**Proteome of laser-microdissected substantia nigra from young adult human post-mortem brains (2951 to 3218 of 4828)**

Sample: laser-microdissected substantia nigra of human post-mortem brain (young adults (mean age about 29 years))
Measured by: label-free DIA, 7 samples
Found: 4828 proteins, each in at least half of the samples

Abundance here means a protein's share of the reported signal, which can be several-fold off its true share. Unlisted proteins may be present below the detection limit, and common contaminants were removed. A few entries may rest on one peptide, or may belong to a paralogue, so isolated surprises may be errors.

26S proteasome non-ATPase regulatory subunit 10 (PSMD10) — 17 ppm
von Willebrand factor A domain-containing protein 8 (VWA8) — 17 ppm
Translation initiation factor eIF2B subunit delta (EIF2B4) — 17 ppm
Nuclear ubiquitous casein and cyclin-dependent kinase substrate 1 (NUCKS1) — 17 ppm
Immunoglobulin heavy variable 1-18 (IGHV1-18/IGHV1-2) — 17 ppm
U6 snRNA-associated Sm-like protein LSm2 (LSM2) — 17 ppm
Triokinase/FMN cyclase (TKFC) — 17 ppm
Golgi resident protein GCP60 (ACBD3) — 17 ppm
Malonate--CoA ligase ACSF3, mitochondrial (ACSF3) — 17 ppm
Non-histone chromosomal protein HMG-17 (HMGN2) — 17 ppm
LRP chaperone MESD (MESD) — 17 ppm
Small ribosomal subunit protein mS22 (MRPS22) — 17 ppm
A-kinase anchor protein 10, mitochondrial (AKAP10) — 17 ppm
WD repeat-containing protein 82 (WDR82) — 17 ppm
Intermembrane lipid transfer protein VPS13A (VPS13A) — 17 ppm
Far upstream element-binding protein 3 (FUBP3) — 17 ppm
ER membrane protein complex subunit 4 (EMC4) — 17 ppm
Mitogen-activated protein kinase kinase kinase 5 (MAP3K5) — 17 ppm
Syntaxin-binding protein 5-like (STXBP5L) — 17 ppm
Large ribosomal subunit protein mL39 (MRPL39) — 17 ppm
Rho guanine nucleotide exchange factor 2 (ARHGEF2) — 17 ppm
Adherens junction-associated protein 1 (AJAP1) — 17 ppm
Elongin-B (ELOB) — 17 ppm
Coiled-coil domain-containing protein 90B, mitochondrial (CCDC90B) — 17 ppm, detected in 6 of 7
Ran GTPase-activating protein 1 (RANGAP1) — 17 ppm
Protein transport protein Sec61 subunit alpha isoform 2 (SEC61A2) — 17 ppm
Gamma-aminobutyric acid receptor subunit beta-3 (GABRB3) — 17 ppm
NudC domain-containing protein 3 (NUDCD3) — 17 ppm
Sorting nexin-9 (SNX9) — 17 ppm
Oligosaccharyltransferase complex subunit OSTC (OSTC) — 17 ppm, detected in 6 of 7
Phosphoacetylglucosamine mutase (PGM3) — 17 ppm
Histone-arginine methyltransferase CARM1 (CARM1) — 17 ppm
Membrane-associated guanylate kinase, WW and PDZ domain-containing protein 2 (MAGI2) — 17 ppm
Phosphatidylserine synthase 1 (PTDSS1) — 17 ppm
Caveolin-1 (CAV1) — 17 ppm
DDB1- and CUL4-associated factor 7 (DCAF7) — 17 ppm
Arfaptin-2 (ARFIP2) — 17 ppm
Squalene synthase (FDFT1) — 17 ppm, detected in 6 of 7
Phosducin-like protein (PDCL) — 17 ppm
Metabotropic glutamate receptor 1 (GRM1) — 17 ppm
Phosphoribosylformylglycinamidine synthase (PFAS) — 17 ppm, detected in 6 of 7
Osteopontin (SPP1) — 17 ppm
Coiled-coil domain-containing protein 43 (CCDC43) — 17 ppm
BRISC and BRCA1-A complex member 1 (BABAM1) — 17 ppm
Prostaglandin E synthase 2 (PTGES2) — 17 ppm
Golgi phosphoprotein 3-like (GOLPH3L) — 17 ppm
Solute carrier family 7 member 14 (SLC7A14) — 17 ppm
DCC-interacting protein 13-beta (APPL2) — 17 ppm
Tubulin-specific chaperone E (TBCE) — 17 ppm
ATP-dependent zinc metalloprotease YME1L1 (YME1L1) — 17 ppm
Telomeric repeat-binding factor 2-interacting protein 1 (TERF2IP) — 17 ppm
ATP-binding cassette sub-family F member 1 (ABCF1) — 17 ppm
Protein phosphatase 1 regulatory subunit 14B (PPP1R14B) — 17 ppm, detected in 6 of 7
Trafficking protein particle complex subunit 11 (TRAPPC11) — 17 ppm
Acyl-protein thioesterase 1 (LYPLA1) — 17 ppm, detected in 6 of 7
Ras-associated and pleckstrin homology domains-containing protein 1 (RAPH1) — 17 ppm
Apolipoprotein A-IV (APOA4) — 17 ppm
Charged multivesicular body protein 4a (CHMP4A) — 17 ppm
Kynurenine--oxoglutarate transaminase 1 (KYAT1) — 17 ppm
Purine-rich element-binding protein gamma (PURG) — 17 ppm
Ras/Rap GTPase-activating protein SynGAP (SYNGAP1) — 16 ppm
Probable E3 ubiquitin-protein ligase HERC4 (HERC4) — 16 ppm
Ubiquinone biosynthesis protein COQ9, mitochondrial (COQ9) — 16 ppm
Proteasome subunit beta type-9 (PSMB9) — 16 ppm
Leucine-rich repeat LGI family member 4 (LGI4) — 16 ppm
N-terminal EF-hand calcium-binding protein 1 (NECAB1) — 16 ppm
26S proteasome non-ATPase regulatory subunit 14 (PSMD14) — 16 ppm
Constitutive coactivator of PPAR-gamma-like protein 2 (FAM120C) — 16 ppm
Lysophospholipid acyltransferase LPCAT4 (LPCAT4) — 16 ppm
Mitochondrial coenzyme A transporter SLC25A42 (SLC25A42) — 16 ppm, detected in 6 of 7
WD repeat and FYVE domain-containing protein 3 (WDFY3) — 16 ppm
Probable E3 ubiquitin-protein ligase HECTD4 (HECTD4) — 16 ppm
Protein FAM98A (FAM98A) — 16 ppm
Kelch-like protein 22 (KLHL22) — 16 ppm
PDZ domain-containing protein 8 (PDZD8) — 16 ppm
NPC intracellular cholesterol transporter 1 (NPC1) — 16 ppm
DNA topoisomerase 1 (TOP1) — 16 ppm
C2 domain-containing protein 2 (C2CD2) — 16 ppm
Serine/arginine repetitive matrix protein 2 (SRRM2) — 16 ppm
Annexin A1 (ANXA1) — 16 ppm
Ribosome-binding protein 1 (RRBP1) — 16 ppm
Polymerase delta-interacting protein 2 (POLDIP2) — 16 ppm
Protein-serine O-palmitoleoyltransferase porcupine (PORCN) — 16 ppm
Polypyrimidine tract-binding protein 2 (PTBP2) — 16 ppm
Phytanoyl-CoA dioxygenase domain-containing protein 1 (PHYHD1) — 16 ppm
Inter-alpha-trypsin inhibitor heavy chain H2 (ITIH2) — 16 ppm
Leucine-rich repeat-containing protein 57 (LRRC57) — 16 ppm
EKC/KEOPS complex subunit LAGE3 (LAGE3) — 16 ppm
COMM domain-containing protein 7 (COMMD7) — 16 ppm
E3 ubiquitin-protein ligase HECTD3 (HECTD3) — 16 ppm
Mitochondrial import receptor subunit TOM40B (TOMM40L) — 16 ppm, detected in 6 of 7
Vacuolar protein sorting-associated protein 33B (VPS33B) — 16 ppm
Engulfment and cell motility protein 1 (ELMO1) — 16 ppm
Phosphatidylinositol-3-phosphate phosphatase MTMR1 (MTMR1) — 16 ppm
Amyloid beta precursor protein binding family B member 1 (APBB1) — 16 ppm
ADP-ribosylation factor-like protein 1 (ARL1) — 16 ppm
Armadillo repeat-containing X-linked protein 2 (ARMCX2) — 16 ppm
EGF-like repeat and discoidin I-like domain-containing protein 3 (EDIL3) — 16 ppm
N-alpha-acetyltransferase 35, NatC auxiliary subunit (NAA35) — 16 ppm
Heat shock 70 kDa protein 12B (HSPA12B) — 16 ppm
Laminin subunit alpha-5 (LAMA5) — 16 ppm
Sorting nexin-30 (SNX30) — 16 ppm
Protein disulfide-isomerase (CRELD1) — 16 ppm
Cdc42 effector protein 1 (CDC42EP1) — 16 ppm
Phagosome assembly factor 1 (PHAF1) — 16 ppm
Secretogranin-3 (SCG3) — 16 ppm
Gasdermin-E (GSDME) — 16 ppm
C2 domain-containing protein 5 (C2CD5) — 16 ppm
Large ribosomal subunit protein uL15m (MRPL15) — 16 ppm
T-complex protein 11-like protein 1 (TCP11L1) — 16 ppm
Cullin-4A (CUL4A) — 16 ppm, detected in 6 of 7
Roundabout homolog 1 (ROBO1) — 16 ppm
Aspartyl/asparaginyl beta-hydroxylase (ASPH) — 16 ppm
Galactose-1-phosphate uridylyltransferase (GALT) — 16 ppm
NAD-dependent protein deacetylase sirtuin-3, mitochondrial (SIRT3) — 16 ppm
Diphosphoinositol polyphosphate phosphohydrolase NUDT4B (NUDT4B/NUDT4) — 16 ppm
Sequestosome-1 (SQSTM1) — 16 ppm
Protachykinin-1 (TAC1) — 16 ppm
Dual specificity calcium/calmodulin-dependent 3',5'-cyclic nucleotide phosphodiesterase 1C (PDE1C) — 16 ppm
1-phosphatidylinositol 4,5-bisphosphate phosphodiesterase (PLCB4) — 16 ppm
Regulator of microtubule dynamics protein 1 (RMDN1) — 16 ppm
Potassium voltage-gated channel subfamily KQT member 2 (KCNQ2) — 16 ppm
Ferredoxin-2, mitochondrial (FDX2) — 16 ppm
Tissue alpha-L-fucosidase (FUCA1) — 16 ppm, detected in 6 of 7
Required for meiotic nuclear division protein 1 homolog (RMND1) — 16 ppm, detected in 6 of 7
Autophagy-related protein 2 homolog B (ATG2B) — 16 ppm
TP53-binding protein 1 (TP53BP1) — 16 ppm
SLIT-ROBO Rho GTPase-activating protein 3 (SRGAP3) — 16 ppm
Transmembrane protein 106B (TMEM106B) — 16 ppm
NHL repeat-containing protein 3 (NHLRC3) — 16 ppm
Ketosamine-3-kinase (FN3KRP) — 16 ppm
Small G protein signaling modulator 1 (SGSM1) — 16 ppm
Charged multivesicular body protein 3 (CHMP3) — 16 ppm
RNA-binding protein Nova-2 (NOVA2) — 16 ppm
Synaptotagmin-11 (SYT11) — 16 ppm
Glutamine amidotransferase-like class 1 domain-containing protein 1 (GATD1) — 15 ppm
BMP/retinoic acid-inducible neural-specific protein 1 (BRINP1) — 15 ppm
Protocadherin-7 (PCDH7) — 15 ppm
TBC domain-containing protein kinase-like protein (TBCK) — 15 ppm
Pyrroline-5-carboxylate reductase 3 (PYCR3) — 15 ppm
ELMO domain-containing protein 2 (ELMOD2) — 15 ppm
Long-chain-fatty-acid--CoA ligase ACSBG1 (ACSBG1) — 15 ppm
Beta-Ala-His dipeptidase (CNDP1) — 15 ppm, detected in 6 of 7
Serine/threonine-protein phosphatase 6 regulatory subunit 1 (PPP6R1) — 15 ppm
Inosine triphosphate pyrophosphatase (ITPA) — 15 ppm
Serine/threonine-protein kinase TAO2 (TAOK2) — 15 ppm, detected in 6 of 7
Dynactin subunit 5 (DCTN5) — 15 ppm
E3 ubiquitin-protein ligase parkin (PRKN) — 15 ppm
Caprin-1 (CAPRIN1) — 15 ppm
Superkiller complex protein 3 (SKIC3) — 15 ppm
Scavenger receptor class B member 1 (SCARB1) — 15 ppm, detected in 6 of 7
Alpha-2-macroglobulin receptor-associated protein (LRPAP1) — 15 ppm
Ribosome quality control complex subunit NEMF (NEMF) — 15 ppm
Alpha-1-acid glycoprotein 1 (ORM1) — 15 ppm
Small conductance calcium-activated potassium channel protein 3 (KCNN3) — 15 ppm
Tryptophan--tRNA ligase, mitochondrial (WARS2) — 15 ppm
Protein FMC1 homolog (FMC1) — 15 ppm
Protein kinase C and casein kinase substrate in neurons protein 2 (PACSIN2) — 15 ppm
Chondroitin sulfate proteoglycan 5 (CSPG5) — 15 ppm
Phosphorylase b kinase regulatory subunit alpha, skeletal muscle isoform (PHKA1) — 15 ppm
Importin-7 (IPO7) — 15 ppm
WASH complex subunit 4 (WASHC4) — 15 ppm
Serine/arginine-rich splicing factor 10 (SRSF10) — 15 ppm
Phosphopantothenate--cysteine ligase (PPCS) — 15 ppm
Protein O-linked-mannose beta-1,4-N-acetylglucosaminyltransferase 2 (POMGNT2) — 15 ppm
Splicing factor 3B subunit 3 (SF3B3) — 15 ppm
Large ribosomal subunit protein mL50 (MRPL50) — 15 ppm, detected in 6 of 7
Metabotropic glutamate receptor 5 (GRM5) — 15 ppm
H(+)/Cl(-) exchange transporter 6 (CLCN6) — 15 ppm
Adrenodoxin, mitochondrial (FDX1) — 15 ppm
DmX-like protein 1 (DMXL1) — 15 ppm
Heterogeneous nuclear ribonucleoprotein A0 (HNRNPA0) — 15 ppm
Adaptin ear-binding coat-associated protein 2 (NECAP2) — 15 ppm, detected in 6 of 7
5'-deoxynucleotidase HDDC2 (HDDC2) — 15 ppm
Thioredoxin, mitochondrial (TXN2) — 15 ppm
Protein phosphatase inhibitor 2 (PPP1R2/PPP1R2B) — 15 ppm
Epoxide hydrolase 4 (EPHX4) — 15 ppm
[F-actin]-monooxygenase MICAL3 (MICAL3) — 15 ppm
Opalin (OPALIN) — 15 ppm
L-fucose kinase (FCSK) — 15 ppm
Cytochrome P450 27C1 (CYP27C1) — 15 ppm
Voltage-dependent N-type calcium channel subunit alpha-1B (CACNA1B) — 15 ppm
Tubulin--tyrosine ligase-like protein 12 (TTLL12) — 15 ppm
Protein-S-isoprenylcysteine O-methyltransferase (ICMT) — 15 ppm, detected in 6 of 7
Tyrosine-protein phosphatase non-receptor type 9 (PTPN9) — 15 ppm
Coagulation factor XIII A chain (F13A1) — 15 ppm
Metallothionein-3 (MT3) — 15 ppm
Methylosome subunit pICln (CLNS1A) — 15 ppm
Protein S100-A8 (S100A8) — 15 ppm, detected in 6 of 7
2-methoxy-6-polyprenyl-1,4-benzoquinol methylase, mitochondrial (COQ5) — 15 ppm
Vacuolar protein sorting-associated protein 37C (VPS37C) — 15 ppm, detected in 6 of 7
Histidine--tRNA ligase, mitochondrial (HARS2) — 15 ppm
Formin-like protein 1 (FMNL1) — 15 ppm
Carbonic anhydrase 4 (CA4) — 15 ppm
Ubiquitin carboxyl-terminal hydrolase 12 (USP12) — 15 ppm
Protein FAM114A2 (FAM114A2) — 15 ppm
Microtubule-associated serine/threonine-protein kinase 1 (MAST1) — 15 ppm
Immunoglobulin J chain (JCHAIN) — 15 ppm
Golgi phosphoprotein 3 (GOLPH3) — 15 ppm, detected in 6 of 7
Cullin-4B (CUL4B) — 15 ppm
Replication protein A 70 kDa DNA-binding subunit (RPA1) — 15 ppm
Beta tropomyosin isoform (TPM2) — 15 ppm
Acyl-protein thioesterase 2 (LYPLA2) — 15 ppm
Formin-2 (FMN2) — 15 ppm
PEST proteolytic signal-containing nuclear protein (PCNP) — 15 ppm
COP9 signalosome complex subunit 3 (COPS3) — 15 ppm
Ral GTPase-activating protein subunit beta (RALGAPB) — 15 ppm
ELAV-like protein 3 (ELAVL3) — 15 ppm, detected in 6 of 7
Formin-binding protein 1 (FNBP1) — 15 ppm
Vacuolar protein sorting-associated protein 18 homolog (VPS18) — 15 ppm
Ras-specific guanine nucleotide-releasing factor 2 (RASGRF2) — 15 ppm
Glutaredoxin-1 (GLRX) — 14 ppm
CTP synthase 2 (CTPS2) — 14 ppm, detected in 6 of 7
Calsyntenin-3 (CLSTN3) — 14 ppm
Large ribosomal subunit protein mL44 (MRPL44) — 14 ppm
Synergin gamma (SYNRG) — 14 ppm
Mitochondrial Rho GTPase 2 (RHOT2) — 14 ppm, detected in 6 of 7
Zinc transporter ZIP11 (SLC39A11) — 14 ppm
Neuroligin-2 (NLGN2) — 14 ppm
Fibronectin (FN1) — 14 ppm
Raftlin-2 (RFTN2) — 14 ppm
Bridge-like lipid transfer protein family member 3A (BLTP3A) — 14 ppm
Sodium/calcium exchanger 3 (SLC8A3) — 14 ppm
HBS1-like protein (HBS1L) — 14 ppm
Twinfilin-1 (TWF1) — 14 ppm
Coiled-coil domain-containing protein 124 (CCDC124) — 14 ppm
Partner of Y14 and mago (PYM1) — 14 ppm
Large ribosomal subunit protein bL17m (MRPL17) — 14 ppm
Cytoplasmic polyadenylation element-binding protein 3 (CPEB3) — 14 ppm
Inactive phospholipase C-like protein 2 (PLCL2) — 14 ppm
ADP-ribosyl cyclase/cyclic ADP-ribose hydrolase 1 (CD38) — 14 ppm
Homer protein homolog 1 (HOMER1) — 14 ppm
Small ribosomal subunit protein eS24 (RPS24) — 14 ppm
THO complex subunit 4 (ALYREF) — 14 ppm
Y-box-binding protein 1 (YBX1) — 14 ppm
RCR-type E3 ubiquitin transferase (MYCBP2) — 14 ppm
Sodium-driven chloride bicarbonate exchanger (SLC4A10) — 14 ppm
Pleckstrin homology domain-containing family A member 5 (PLEKHA5) — 14 ppm
Mitochondrial import inner membrane translocase subunit Tim10 B (TIMM10B) — 14 ppm
Metaxin-2 (MTX2) — 14 ppm
Isochorismatase domain-containing protein 2 (ISOC2) — 14 ppm
Peroxisomal membrane protein PEX14 (PEX14) — 14 ppm
Huntingtin-interacting protein 1-related protein (HIP1R) — 14 ppm
Nucleoporin SEH1 (SEH1L) — 14 ppm
E3 ubiquitin-protein ligase NEDD4-like (NEDD4L) — 14 ppm
Immunoglobulin superfamily containing leucine-rich repeat protein 2 (ISLR2) — 14 ppm, detected in 6 of 7
Signal transducing adapter molecule 2 (STAM2) — 14 ppm
Phosphorylase b kinase gamma catalytic chain, skeletal muscle/heart isoform (PHKG1) — 14 ppm
U5 small nuclear ribonucleoprotein 40 kDa protein (SNRNP40) — 14 ppm
UPF0450 protein C17orf58 (C17orf58) — 14 ppm
Chloride channel CLIC-like protein 1 (CLCC1) — 14 ppm
Syndetin (VPS50) — 14 ppm
Transcription elongation factor A protein-like 5 (TCEAL5) — 14 ppm
Inosine-5'-monophosphate dehydrogenase 1 (IMPDH1) — 14 ppm
ADP-ribosylation factor-binding protein GGA1 (GGA1) — 14 ppm
Protein argonaute-1 (AGO1) — 14 ppm, detected in 6 of 7
V-type proton ATPase subunit S1 (ATP6AP1) — 14 ppm
DnaJ homolog subfamily B member 12 (DNAJB12) — 14 ppm
Dual specificity mitogen-activated protein kinase kinase 6 (MAP2K6) — 14 ppm
Multiple C2 and transmembrane domain-containing protein 1 (MCTP1) — 14 ppm, detected in 6 of 7
CUGBP Elav-like family member 2 (CELF2) — 14 ppm
Protein C10 (C12orf57) — 14 ppm
Disheveled-associated activator of morphogenesis 1 (DAAM1) — 14 ppm
ADP-ribosylation factor-binding protein GGA3 (GGA3) — 14 ppm
Inositol-trisphosphate 3-kinase B (ITPKB) — 14 ppm
Transforming acidic coiled-coil-containing protein 1 (TACC1) — 14 ppm
Rho GTPase-activating protein 35 (ARHGAP35) — 14 ppm
Mitochondrial glutathione transporter SLC25A40 (SLC25A40) — 14 ppm